PLSCR1 (Phospholipid scramblase), Sus scrofa

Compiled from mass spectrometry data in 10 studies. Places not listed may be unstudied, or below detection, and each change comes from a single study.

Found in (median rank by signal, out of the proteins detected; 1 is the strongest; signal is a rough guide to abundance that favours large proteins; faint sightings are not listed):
lung | no. 1200 of 6100 (1 study)
lung | no. 1200 of 4600 (1 study)
pancreas | no. 2200 of 6900 (1 study)
stomach fundus | no. 1400 of 2400 (1 study)
liver | no. 2400 of 5600 (1 study)
proximal colon | no. 2000 of 3500 (1 study)
kidney | no. 2300 of 3300 (1 study)
anterior pituitary cells | no. 3200 of 6400 (1 study)
pancreatic ductal organoids | no. 5300 of 8300 (1 study)

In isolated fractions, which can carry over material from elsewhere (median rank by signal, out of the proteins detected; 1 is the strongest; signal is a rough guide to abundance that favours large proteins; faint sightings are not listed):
gastric parietal cells, tubulovesicles | no. 170 of 2400 (1 study)
seminal plasma, extracellular vesicles | no. 350 of 1800 (1 study)
gastric parietal cells, stimulation-associated vesicles | no. 460 of 2400 (1 study)

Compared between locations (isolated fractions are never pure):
jejunum vs proximal colon [gastrointestinal mucus of adult pig]: 1.3-fold lower (n=3)